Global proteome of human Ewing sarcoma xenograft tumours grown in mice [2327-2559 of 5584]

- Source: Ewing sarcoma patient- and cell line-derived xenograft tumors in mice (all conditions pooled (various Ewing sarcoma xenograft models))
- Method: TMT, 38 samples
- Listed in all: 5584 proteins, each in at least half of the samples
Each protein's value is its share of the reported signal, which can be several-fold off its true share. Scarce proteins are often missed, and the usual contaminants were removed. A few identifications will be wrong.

{"gene": "TRNT1", "protein_name": "CCA tRNA nucleotidyltransferase 1, mitochondrial", "abundance (ppm)": 87}
{"gene": "MRPL24", "protein_name": "Large ribosomal subunit protein uL24m", "abundance (ppm)": 87}
{"gene": "NOL11", "protein_name": "Nucleolar protein 11", "abundance (ppm)": 87}
{"gene": "STOM", "protein_name": "Stomatin", "abundance (ppm)": 87}
{"gene": "FAM50A", "protein_name": "Protein FAM50A", "abundance (ppm)": 87}
{"gene": "CDC16", "protein_name": "Cell division cycle protein 16 homolog", "abundance (ppm)": 87}
{"gene": "LUC7L", "protein_name": "Putative RNA-binding protein Luc7-like 1", "abundance (ppm)": 87}
{"gene": "SULT1A1", "protein_name": "Sulfotransferase 1A1", "abundance (ppm)": 87}
{"gene": "UBQLN1", "protein_name": "Ubiquilin-1", "abundance (ppm)": 87}
{"gene": "DIAPH2", "protein_name": "Protein diaphanous homolog 2", "abundance (ppm)": 87}
{"gene": "NIBAN1", "protein_name": "Protein Niban 1", "abundance (ppm)": 87}
{"gene": "MFN2", "protein_name": "Mitofusin-2", "abundance (ppm)": 87}
{"gene": "PSMD9", "protein_name": "26S proteasome non-ATPase regulatory subunit 9", "abundance (ppm)": 87}
{"gene": "NOSIP", "protein_name": "Nitric oxide synthase-interacting protein", "abundance (ppm)": 87}
{"gene": "CTCF", "protein_name": "Transcriptional repressor CTCF", "abundance (ppm)": 86}
{"gene": "MRPL38", "protein_name": "Large ribosomal subunit protein mL38", "abundance (ppm)": 86}
{"gene": "NCAPD3", "protein_name": "Condensin-2 complex subunit D3", "abundance (ppm)": 86}
{"gene": "IGF2BP2", "protein_name": "Insulin-like growth factor 2 mRNA-binding protein 2", "abundance (ppm)": 86}
{"gene": "MORF4L1", "protein_name": "Mortality factor 4-like protein 1", "abundance (ppm)": 86}
{"gene": "C11orf54", "protein_name": "Ester hydrolase C11orf54", "abundance (ppm)": 86}
{"gene": "UBQLN4", "protein_name": "Ubiquilin-4", "abundance (ppm)": 86}
{"gene": "PSMG1", "protein_name": "Proteasome assembly chaperone 1", "abundance (ppm)": 86}
{"gene": "GNPAT", "protein_name": "Dihydroxyacetone phosphate acyltransferase", "abundance (ppm)": 86}
{"gene": "CDK5", "protein_name": "Cyclin-dependent kinase 5", "abundance (ppm)": 86}
{"gene": "POLR2D", "protein_name": "DNA-directed RNA polymerase II subunit RPB4", "abundance (ppm)": 86}
{"gene": "CYRIA", "protein_name": "CYFIP-related Rac1 interactor A", "abundance (ppm)": 86}
{"gene": "PGRMC2", "protein_name": "Membrane-associated progesterone receptor component 2", "abundance (ppm)": 86}
{"gene": "FOCAD", "protein_name": "Focadhesin", "abundance (ppm)": 86}
{"gene": "SELENOF", "protein_name": "Selenoprotein F", "abundance (ppm)": 86}
{"gene": "PPP1R2", "protein_name": "Protein phosphatase inhibitor 2", "abundance (ppm)": 86}
{"gene": "RBM22", "protein_name": "Pre-mRNA-splicing factor RBM22", "abundance (ppm)": 86}
{"gene": "STAM", "protein_name": "Signal transducing adapter molecule 1", "abundance (ppm)": 86}
{"gene": "EPHB4", "protein_name": "Ephrin type-B receptor 4", "abundance (ppm)": 86}
{"gene": "RASA1", "protein_name": "Ras GTPase-activating protein 1", "abundance (ppm)": 86}
{"gene": "ACTN3", "protein_name": "Alpha-actinin-3", "abundance (ppm)": 86}
{"gene": "RDH11", "protein_name": "Retinol dehydrogenase 11", "abundance (ppm)": 86}
{"gene": "DCTN4", "protein_name": "Dynactin subunit 4", "abundance (ppm)": 85}
{"gene": "DCUN1D1", "protein_name": "DCN1-like protein 1", "abundance (ppm)": 85}
{"gene": "NUP58", "protein_name": "Nucleoporin p58/p45", "abundance (ppm)": 85}
{"gene": "PIP4K2B", "protein_name": "Phosphatidylinositol 5-phosphate 4-kinase type-2 beta", "abundance (ppm)": 85}
{"gene": "DERA", "protein_name": "Deoxyribose-phosphate aldolase", "abundance (ppm)": 85}
{"gene": "PDXK", "protein_name": "Pyridoxal kinase", "abundance (ppm)": 85}
{"gene": "TXNDC12", "protein_name": "Thioredoxin domain-containing protein 12", "abundance (ppm)": 85}
{"gene": "ARL6IP1", "protein_name": "ADP-ribosylation factor-like protein 6-interacting protein 1", "abundance (ppm)": 85}
{"gene": "GPX7", "protein_name": "Glutathione peroxidase 7", "abundance (ppm)": 85}
{"gene": "PLRG1", "protein_name": "Pleiotropic regulator 1", "abundance (ppm)": 85}
{"gene": "MRPL49", "protein_name": "Large ribosomal subunit protein mL49", "abundance (ppm)": 85}
{"gene": "GTF3C5", "protein_name": "General transcription factor 3C polypeptide 5", "abundance (ppm)": 85}
{"gene": "SAR1B", "protein_name": "Small COPII coat GTPase SAR1B", "abundance (ppm)": 84}
{"gene": "SPTLC1", "protein_name": "Serine palmitoyltransferase 1", "abundance (ppm)": 84}
{"gene": "DNTTIP2", "protein_name": "Deoxynucleotidyltransferase terminal-interacting protein 2", "abundance (ppm)": 84}
{"gene": "GSTM1", "protein_name": "Glutathione S-transferase Mu 1", "abundance (ppm)": 84}
{"gene": "SEC24B", "protein_name": "Protein transport protein Sec24B", "abundance (ppm)": 84}
{"gene": "MMAB", "protein_name": "Corrinoid adenosyltransferase MMAB", "abundance (ppm)": 84}
{"gene": "PEPD", "protein_name": "Xaa-Pro dipeptidase", "abundance (ppm)": 84}
{"gene": "NUTF2", "protein_name": "Nuclear transport factor 2", "abundance (ppm)": 84}
{"gene": "ARHGAP35", "protein_name": "Rho GTPase-activating protein 35", "abundance (ppm)": 84}
{"gene": "ECHDC1", "protein_name": "Ethylmalonyl-CoA decarboxylase", "abundance (ppm)": 84}
{"gene": "DHX16", "protein_name": "Pre-mRNA-splicing factor ATP-dependent RNA helicase DHX16", "abundance (ppm)": 84}
{"gene": "STRIP1", "protein_name": "Striatin-interacting protein 1", "abundance (ppm)": 83}
{"gene": "LAMP1", "protein_name": "Lysosome-associated membrane glycoprotein 1", "abundance (ppm)": 83}
{"gene": "VPS28", "protein_name": "Vacuolar protein sorting-associated protein 28 homolog", "abundance (ppm)": 83}
{"gene": "FKBP2", "protein_name": "Peptidyl-prolyl cis-trans isomerase FKBP2", "abundance (ppm)": 83}
{"gene": "RANBP6", "protein_name": "Ran-binding protein 6", "abundance (ppm)": 83}
{"gene": "BRAT1", "protein_name": "Integrator complex assembly factor BRAT1", "abundance (ppm)": 83}
{"gene": "BICD2", "protein_name": "Protein bicaudal D homolog 2", "abundance (ppm)": 83}
{"gene": "NDUFB5", "protein_name": "NADH dehydrogenase [ubiquinone] 1 beta subcomplex subunit 5, mitochondrial", "abundance (ppm)": 83}
{"gene": "GTF3C2", "protein_name": "General transcription factor 3C polypeptide 2", "abundance (ppm)": 83}
{"gene": "PWP1", "protein_name": "Periodic tryptophan protein 1 homolog", "abundance (ppm)": 83}
{"gene": "ARFGEF1", "protein_name": "Brefeldin A-inhibited guanine nucleotide-exchange protein 1", "abundance (ppm)": 83}
{"gene": "VPS52", "protein_name": "Vacuolar protein sorting-associated protein 52 homolog", "abundance (ppm)": 83}
{"gene": "CCDC25", "protein_name": "Coiled-coil domain-containing protein 25", "abundance (ppm)": 83}
{"gene": "ROCK1", "protein_name": "Rho-associated protein kinase 1", "abundance (ppm)": 83}
{"gene": "NDUFA7", "protein_name": "NADH dehydrogenase [ubiquinone] 1 alpha subcomplex subunit 7", "abundance (ppm)": 83}
{"gene": "AGR2", "protein_name": "Anterior gradient protein 2 homolog", "abundance (ppm)": 83}
{"gene": "ISOC1", "protein_name": "Isochorismatase domain-containing protein 1", "abundance (ppm)": 83}
{"gene": "FBXO22", "protein_name": "F-box only protein 22", "abundance (ppm)": 83}
{"gene": "RFC3", "protein_name": "Replication factor C subunit 3", "abundance (ppm)": 83}
{"gene": "TLK2", "protein_name": "Serine/threonine-protein kinase tousled-like 2", "abundance (ppm)": 83}
{"gene": "ZCCHC8", "protein_name": "Zinc finger CCHC domain-containing protein 8", "abundance (ppm)": 83}
{"gene": "LACTB2", "protein_name": "Endoribonuclease LACTB2", "abundance (ppm)": 83}
{"gene": "CFAP298", "protein_name": "Cilia- and flagella-associated protein 298", "abundance (ppm)": 82}
{"gene": "BCL2L13", "protein_name": "Bcl-2-like protein 13", "abundance (ppm)": 82}
{"gene": "LSM8", "protein_name": "U6 snRNA-associated Sm-like protein LSm8", "abundance (ppm)": 82}
{"gene": "MALT1", "protein_name": "Mucosa-associated lymphoid tissue lymphoma translocation protein 1", "abundance (ppm)": 82}
{"gene": "UTP18", "protein_name": "U3 small nucleolar RNA-associated protein 18 homolog", "abundance (ppm)": 82}
{"gene": "RALB", "protein_name": "Ras-related protein Ral-B", "abundance (ppm)": 82}
{"gene": "PIN1", "protein_name": "Peptidyl-prolyl cis-trans isomerase NIMA-interacting 1", "abundance (ppm)": 82}
{"gene": "PHAX", "protein_name": "Phosphorylated adapter RNA export protein", "abundance (ppm)": 82}
{"gene": "ARIH1", "protein_name": "E3 ubiquitin-protein ligase ARIH1", "abundance (ppm)": 82}
{"gene": "SSR4", "protein_name": "Translocon-associated protein subunit delta", "abundance (ppm)": 82}
{"gene": "COG6", "protein_name": "Conserved oligomeric Golgi complex subunit 6", "abundance (ppm)": 82}
{"gene": "INTS7", "protein_name": "Integrator complex subunit 7", "abundance (ppm)": 82}
{"gene": "PEF1", "protein_name": "Peflin", "abundance (ppm)": 82}
{"gene": "RELA", "protein_name": "Transcription factor p65", "abundance (ppm)": 82}
{"gene": "STXBP3", "protein_name": "Syntaxin-binding protein 3", "abundance (ppm)": 82}
{"gene": "DDX56", "protein_name": "Probable ATP-dependent RNA helicase DDX56", "abundance (ppm)": 82}
{"gene": "ADD3", "protein_name": "Gamma-adducin", "abundance (ppm)": 82}
{"gene": "SCRN3", "protein_name": "Secernin-3", "abundance (ppm)": 81}
{"gene": "TFIP11", "protein_name": "Tuftelin-interacting protein 11", "abundance (ppm)": 81}
{"gene": "MFAP4", "protein_name": "Microfibril-associated glycoprotein 4", "abundance (ppm)": 81}
{"gene": "RAB3D", "protein_name": "Ras-related protein Rab-3D", "abundance (ppm)": 81}
{"gene": "UFD1", "protein_name": "Ubiquitin recognition factor in ER-associated degradation protein 1", "abundance (ppm)": 81}
{"gene": "PYCR3", "protein_name": "Pyrroline-5-carboxylate reductase 3", "abundance (ppm)": 81}
{"gene": "BDH2", "protein_name": "Dehydrogenase/reductase SDR family member 6", "abundance (ppm)": 81}
{"gene": "TM9SF3", "protein_name": "Transmembrane 9 superfamily member 3", "abundance (ppm)": 81}
{"gene": "CORO7", "protein_name": "Coronin-7", "abundance (ppm)": 81}
{"gene": "BUB1B", "protein_name": "Mitotic checkpoint serine/threonine-protein kinase BUB1 beta", "abundance (ppm)": 81}
{"gene": "TRIM33", "protein_name": "E3 ubiquitin-protein ligase TRIM33", "abundance (ppm)": 81}
{"gene": "MGME1", "protein_name": "Mitochondrial genome maintenance exonuclease 1", "abundance (ppm)": 81}
{"gene": "CCDC6", "protein_name": "Coiled-coil domain-containing protein 6", "abundance (ppm)": 81}
{"gene": "ITCH", "protein_name": "E3 ubiquitin-protein ligase Itchy homolog", "abundance (ppm)": 81}
{"gene": "WASH2P", "protein_name": "WAS protein family homolog 2", "abundance (ppm)": 81}
{"gene": "MFAP1", "protein_name": "Microfibrillar-associated protein 1", "abundance (ppm)": 81}
{"gene": "MRPL28", "protein_name": "Large ribosomal subunit protein bL28m", "abundance (ppm)": 81}
{"gene": "SCYL2", "protein_name": "SCY1-like protein 2", "abundance (ppm)": 81}
{"gene": "VKORC1L1", "protein_name": "Vitamin K epoxide reductase complex subunit 1-like protein 1", "abundance (ppm)": 80}
{"gene": "UBE4A", "protein_name": "Ubiquitin conjugation factor E4 A", "abundance (ppm)": 80}
{"gene": "ARPIN", "protein_name": "Arpin", "abundance (ppm)": 80}
{"gene": "RAB5B", "protein_name": "Ras-related protein Rab-5B", "abundance (ppm)": 80}
{"gene": "NT5DC1", "protein_name": "5'-nucleotidase domain-containing protein 1", "abundance (ppm)": 80}
{"gene": "COG8", "protein_name": "Conserved oligomeric Golgi complex subunit 8", "abundance (ppm)": 80}
{"gene": "ACOT13", "protein_name": "Acyl-coenzyme A thioesterase 13", "abundance (ppm)": 80}
{"gene": "PPP1R8", "protein_name": "Nuclear inhibitor of protein phosphatase 1", "abundance (ppm)": 80}
{"gene": "PPFIBP1", "protein_name": "Liprin-beta-1", "abundance (ppm)": 80}
{"gene": "EXOC3", "protein_name": "Exocyst complex component 3", "abundance (ppm)": 80}
{"gene": "OSTF1", "protein_name": "Osteoclast-stimulating factor 1", "abundance (ppm)": 80}
{"gene": "CHD2", "protein_name": "Chromodomain-helicase-DNA-binding protein 2", "abundance (ppm)": 80}
{"gene": "PREB", "protein_name": "Guanine nucleotide-exchange factor SEC12", "abundance (ppm)": 80}
{"gene": "NDUFB3", "protein_name": "NADH dehydrogenase [ubiquinone] 1 beta subcomplex subunit 3", "abundance (ppm)": 80}
{"gene": "INTS9", "protein_name": "Integrator complex subunit 9", "abundance (ppm)": 80}
{"gene": "NF1", "protein_name": "Neurofibromin", "abundance (ppm)": 80}
{"gene": "NFYC", "protein_name": "Nuclear transcription factor Y subunit gamma", "abundance (ppm)": 80}
{"gene": "GUSB", "protein_name": "Beta-glucuronidase", "abundance (ppm)": 80}
{"gene": "SGSH", "protein_name": "N-sulphoglucosamine sulphohydrolase", "abundance (ppm)": 79}
{"gene": "COG4", "protein_name": "Conserved oligomeric Golgi complex subunit 4", "abundance (ppm)": 79}
{"gene": "ERLIN1", "protein_name": "Erlin-1", "abundance (ppm)": 79}
{"gene": "NT5DC2", "protein_name": "5'-nucleotidase domain-containing protein 2", "abundance (ppm)": 79}
{"gene": "ITGAV", "protein_name": "Integrin alpha-V", "abundance (ppm)": 79}
{"gene": "SMARCB1", "protein_name": "SWI/SNF-related matrix-associated actin-dependent regulator of chromatin subfamily B member 1", "abundance (ppm)": 79}
{"gene": "ATAD1", "protein_name": "Outer mitochondrial transmembrane helix translocase", "abundance (ppm)": 79}
{"gene": "CDC42BPB", "protein_name": "Serine/threonine-protein kinase MRCK beta", "abundance (ppm)": 79}
{"gene": "POLR2G", "protein_name": "DNA-directed RNA polymerase II subunit RPB7", "abundance (ppm)": 79}
{"gene": "UTRN", "protein_name": "Utrophin", "abundance (ppm)": 79}
{"gene": "TMSB4X", "protein_name": "Thymosin beta-4", "abundance (ppm)": 79}
{"gene": "YJU2", "protein_name": "Splicing factor YJU2", "abundance (ppm)": 79}
{"gene": "PCCA", "protein_name": "Propionyl-CoA carboxylase alpha chain, mitochondrial", "abundance (ppm)": 78}
{"gene": "PRPS2", "protein_name": "Ribose-phosphate pyrophosphokinase 2", "abundance (ppm)": 78}
{"gene": "ELOC", "protein_name": "Elongin-C", "abundance (ppm)": 78}
{"gene": "AKT2", "protein_name": "RAC-beta serine/threonine-protein kinase", "abundance (ppm)": 78}
{"gene": "IPO11", "protein_name": "Importin-11", "abundance (ppm)": 78}
{"gene": "SNX27", "protein_name": "Sorting nexin-27", "abundance (ppm)": 78}
{"gene": "AFDN", "protein_name": "Afadin", "abundance (ppm)": 78}
{"gene": "PTP4A2", "protein_name": "Protein tyrosine phosphatase type IVA 2", "abundance (ppm)": 78}
{"gene": "ITIH2", "protein_name": "Inter-alpha-trypsin inhibitor heavy chain H2", "abundance (ppm)": 78}
{"gene": "PPP3R1", "protein_name": "Calcineurin subunit B type 1", "abundance (ppm)": 78}
{"gene": "UBE3C", "protein_name": "Ubiquitin-protein ligase E3C", "abundance (ppm)": 78}
{"gene": "NCS1", "protein_name": "Neuronal calcium sensor 1", "abundance (ppm)": 78}
{"gene": "VAV1", "protein_name": "Proto-oncogene vav", "abundance (ppm)": 78}
{"gene": "MLH1", "protein_name": "DNA mismatch repair protein Mlh1", "abundance (ppm)": 78}
{"gene": "HDDC2", "protein_name": "5'-deoxynucleotidase HDDC2", "abundance (ppm)": 78}
{"gene": "WASF2", "protein_name": "Actin-binding protein WASF2", "abundance (ppm)": 78}
{"gene": "ERCC4", "protein_name": "DNA repair endonuclease XPF", "abundance (ppm)": 78}
{"gene": "CCS", "protein_name": "Copper chaperone for superoxide dismutase", "abundance (ppm)": 78}
{"gene": "LARP4", "protein_name": "La-related protein 4", "abundance (ppm)": 78}
{"gene": "CSRP2", "protein_name": "Cysteine and glycine-rich protein 2", "abundance (ppm)": 78}
{"gene": "ITIH3", "protein_name": "Inter-alpha-trypsin inhibitor heavy chain H3", "abundance (ppm)": 78}
{"gene": "JMJD6", "protein_name": "Bifunctional arginine demethylase and lysyl-hydroxylase JMJD6", "abundance (ppm)": 78}
{"gene": "CTDSPL2", "protein_name": "CTD small phosphatase-like protein 2", "abundance (ppm)": 78}
{"gene": "ELMO2", "protein_name": "Engulfment and cell motility protein 2", "abundance (ppm)": 77}
{"gene": "SLC25A20", "protein_name": "Mitochondrial carnitine/acylcarnitine carrier protein", "abundance (ppm)": 77}
{"gene": "EIF2B2", "protein_name": "Translation initiation factor eIF2B subunit beta", "abundance (ppm)": 77}
{"gene": "CACNA2D1", "protein_name": "Voltage-dependent calcium channel subunit alpha-2/delta-1", "abundance (ppm)": 77}
{"gene": "TUT4", "protein_name": "Terminal uridylyltransferase 4", "abundance (ppm)": 77}
{"gene": "PTGFRN", "protein_name": "Prostaglandin F2 receptor negative regulator", "abundance (ppm)": 77}
{"gene": "ACAP2", "protein_name": "Arf-GAP with coiled-coil, ANK repeat and PH domain-containing protein 2", "abundance (ppm)": 77}
{"gene": "MYO6", "protein_name": "Unconventional myosin-VI", "abundance (ppm)": 77}
{"gene": "ZNF207", "protein_name": "BUB3-interacting and GLEBS motif-containing protein ZNF207", "abundance (ppm)": 77}
{"gene": "PLG", "protein_name": "Plasminogen", "abundance (ppm)": 77}
{"gene": "QKI", "protein_name": "KH domain-containing RNA-binding protein QKI", "abundance (ppm)": 77}
{"gene": "FARP1", "protein_name": "FERM, ARHGEF and pleckstrin domain-containing protein 1", "abundance (ppm)": 77}
{"gene": "TRIR", "protein_name": "Telomerase RNA component interacting RNase", "abundance (ppm)": 77}
{"gene": "EED", "protein_name": "Polycomb protein EED", "abundance (ppm)": 77}
{"gene": "GNB2", "protein_name": "Guanine nucleotide-binding protein G(I)/G(S)/G(T) subunit beta-2", "abundance (ppm)": 77}
{"gene": "ZNF512", "protein_name": "Zinc finger protein 512", "abundance (ppm)": 77}
{"gene": "SH3PXD2B", "protein_name": "SH3 and PX domain-containing protein 2B", "abundance (ppm)": 77}
{"gene": "PHF6", "protein_name": "PHD finger protein 6", "abundance (ppm)": 77}
{"gene": "NIP7", "protein_name": "60S ribosome subunit biogenesis protein NIP7 homolog", "abundance (ppm)": 77}
{"gene": "TMEM70", "protein_name": "Transmembrane protein 70, mitochondrial", "abundance (ppm)": 77}
{"gene": "NDUFA8", "protein_name": "NADH dehydrogenase [ubiquinone] 1 alpha subcomplex subunit 8", "abundance (ppm)": 77}
{"gene": "AKR1C1", "protein_name": "Aldo-keto reductase family 1 member C1", "abundance (ppm)": 77}
{"gene": "HIBADH", "protein_name": "3-hydroxyisobutyrate dehydrogenase, mitochondrial", "abundance (ppm)": 77}
{"gene": "UQCC1", "protein_name": "Ubiquinol-cytochrome c reductase complex assembly factor 1", "abundance (ppm)": 76}
{"gene": "EHMT2", "protein_name": "Histone-lysine N-methyltransferase EHMT2", "abundance (ppm)": 76}
{"gene": "FAM162A", "protein_name": "Protein FAM162A", "abundance (ppm)": 76}
{"gene": "FAM114A2", "protein_name": "Protein FAM114A2", "abundance (ppm)": 76}
{"gene": "VPS51", "protein_name": "Vacuolar protein sorting-associated protein 51 homolog", "abundance (ppm)": 76}
{"gene": "KIFBP", "protein_name": "KIF-binding protein", "abundance (ppm)": 76}
{"gene": "UTP11", "protein_name": "Probable U3 small nucleolar RNA-associated protein 11", "abundance (ppm)": 76}
{"gene": "SDAD1", "protein_name": "Protein SDA1 homolog", "abundance (ppm)": 76}
{"gene": "FHL1", "protein_name": "Four and a half LIM domains protein 1", "abundance (ppm)": 76}
{"gene": "CCDC50", "protein_name": "Coiled-coil domain-containing protein 50", "abundance (ppm)": 76}
{"gene": "ECI1", "protein_name": "Enoyl-CoA delta isomerase 1, mitochondrial", "abundance (ppm)": 76}
{"gene": "AKAP8", "protein_name": "A-kinase anchor protein 8", "abundance (ppm)": 76}
{"gene": "AK4", "protein_name": "Adenylate kinase 4, mitochondrial", "abundance (ppm)": 76}
{"gene": "PPAN", "protein_name": "Suppressor of SWI4 1 homolog", "abundance (ppm)": 76}
{"gene": "SNF8", "protein_name": "Vacuolar-sorting protein SNF8", "abundance (ppm)": 76}
{"gene": "CFDP1", "protein_name": "Craniofacial development protein 1", "abundance (ppm)": 76}
{"gene": "BTF3L4", "protein_name": "Transcription factor BTF3 homolog 4", "abundance (ppm)": 76}
{"gene": "MRPS25", "protein_name": "Small ribosomal subunit protein mS25", "abundance (ppm)": 76}
{"gene": "NOP16", "protein_name": "Nucleolar protein 16", "abundance (ppm)": 76}
{"gene": "HEATR3", "protein_name": "HEAT repeat-containing protein 3", "abundance (ppm)": 75}
{"gene": "TM9SF4", "protein_name": "Transmembrane 9 superfamily member 4", "abundance (ppm)": 75}
{"gene": "ADO", "protein_name": "2-aminoethanethiol dioxygenase", "abundance (ppm)": 75}
{"gene": "RAP2C", "protein_name": "Ras-related protein Rap-2c", "abundance (ppm)": 75}
{"gene": "ORC5", "protein_name": "Origin recognition complex subunit 5", "abundance (ppm)": 75}
{"gene": "SPC24", "protein_name": "Kinetochore protein Spc24", "abundance (ppm)": 75}
{"gene": "PNO1", "protein_name": "RNA-binding protein PNO1", "abundance (ppm)": 75}
{"gene": "METTL16", "protein_name": "RNA N(6)-adenosine-methyltransferase METTL16", "abundance (ppm)": 75}
{"gene": "EIF4EBP1", "protein_name": "Eukaryotic translation initiation factor 4E-binding protein 1", "abundance (ppm)": 75}
{"gene": "TMX2", "protein_name": "Thioredoxin-related transmembrane protein 2", "abundance (ppm)": 75}
{"gene": "HMGCL", "protein_name": "Hydroxymethylglutaryl-CoA lyase, mitochondrial", "abundance (ppm)": 75}
{"gene": "SMG1", "protein_name": "Serine/threonine-protein kinase SMG1", "abundance (ppm)": 75}
{"gene": "SSU72", "protein_name": "RNA polymerase II subunit A C-terminal domain phosphatase SSU72", "abundance (ppm)": 75}
{"gene": "MTA3", "protein_name": "Metastasis-associated protein MTA3", "abundance (ppm)": 75}
{"gene": "CLEC11A", "protein_name": "C-type lectin domain family 11 member A", "abundance (ppm)": 75}
{"gene": "LTV1", "protein_name": "Protein LTV1 homolog", "abundance (ppm)": 75}
{"gene": "AP3M1", "protein_name": "AP-3 complex subunit mu-1", "abundance (ppm)": 75}
{"gene": "DDX52", "protein_name": "Probable ATP-dependent RNA helicase DDX52", "abundance (ppm)": 75}
{"gene": "RDH14", "protein_name": "Retinol dehydrogenase 14", "abundance (ppm)": 75}
{"gene": "THOC7", "protein_name": "THO complex subunit 7", "abundance (ppm)": 75}
{"gene": "IAH1", "protein_name": "Isoamyl acetate-hydrolyzing esterase 1 homolog", "abundance (ppm)": 75}
{"gene": "TMEM109", "protein_name": "Voltage-gated monoatomic cation channel TMEM109", "abundance (ppm)": 75}